Human plasma metabolites 2 hours after a mixed meal versus fasting, eating-schedule arm DP1

Healthy adults in a randomized crossover trial followed either an early time-restricted eating schedule (meals within 08:00–14:00) or a 12-hour eating schedule for nine days each on a controlled diet. On day six, plasma was taken fasting and 2 hours after a mixed meal, and polar metabolites were measured by targeted LC-MS. This comparison uses only arm DP1; the source does not state which schedule DP1 is.

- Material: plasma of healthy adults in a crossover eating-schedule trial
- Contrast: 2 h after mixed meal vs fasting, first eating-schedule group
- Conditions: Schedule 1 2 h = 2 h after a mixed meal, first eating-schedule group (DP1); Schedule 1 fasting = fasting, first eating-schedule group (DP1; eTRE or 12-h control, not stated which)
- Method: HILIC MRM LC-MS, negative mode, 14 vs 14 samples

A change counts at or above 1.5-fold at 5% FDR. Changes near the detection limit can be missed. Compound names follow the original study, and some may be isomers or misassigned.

Of 68 compounds tested, 2 were higher and 5 lower in “Schedule 1 2 h” than in “Schedule 1 fasting”.

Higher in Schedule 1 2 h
Molecule,Fold,Same direction in,q
Glycocholic acid,2.4-fold,12/13,0.04
Citric acid,1.9-fold,14/14,0.04

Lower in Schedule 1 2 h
Molecule,Fold,Same direction in,q
Hydroxypyruvic acid,3-fold,14/14,0.0001
3-Hydroxybutyric acid,2.8-fold,14/14,0.0005
Biotin,2.4-fold,14/14,1e-07
Malonic acid,2.3-fold,14/14,0.0001
Uridine,2.3-fold,14/14,3e-06

The changes are typical of the fed state. The ketone body 3-hydroxybutyrate falls, as insulin shuts down hepatic ketogenesis, and glycocholate rises as meal-stimulated bile acids are reabsorbed from the gut. Uridine and biotin are also lower after the meal.